## Gallus gallus UBE2R2, UBC core domain-containing protein

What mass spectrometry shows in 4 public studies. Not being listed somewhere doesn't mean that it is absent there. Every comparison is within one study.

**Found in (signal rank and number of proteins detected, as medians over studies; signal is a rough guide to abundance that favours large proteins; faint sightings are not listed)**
• midbrain  #2100 of 5800 (1 study)
• DT40 cells  #3400 of 6100 (1 study)
• bursa of Fabricius (Gallus gallus with Reticuloendotheliosis virus)  #3800 of 5600 (1 study)

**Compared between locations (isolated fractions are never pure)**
• migrasomes (collagen) vs cell body — Gallus gallus embryo cells — 2.2x lower (n=3)
• migrasomes (trypsin) vs cell body — Gallus gallus embryo cells — 2.3x lower (n=2)